== Putative transcriptional regulator, Cro/CI family (PA14_06970), Pseudomonas aeruginosa ==

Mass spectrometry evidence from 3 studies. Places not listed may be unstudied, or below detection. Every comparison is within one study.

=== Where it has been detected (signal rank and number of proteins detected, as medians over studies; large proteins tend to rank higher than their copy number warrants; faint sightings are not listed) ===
* cultured cells	no. 2200 of 3600 (2 studies, 1900 to 2500)

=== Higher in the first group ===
* 10 h vs 1 h of growth [Pseudomonas aeruginosa PA14 liquid cultures]: 2-fold (n=4)

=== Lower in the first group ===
* nutrient-replete growth vs 48 h nitrogen starvation [Pseudomonas aeruginosa UCBPP-PA14 cells in MOPS minimal medium]: 1.6-fold (n=4)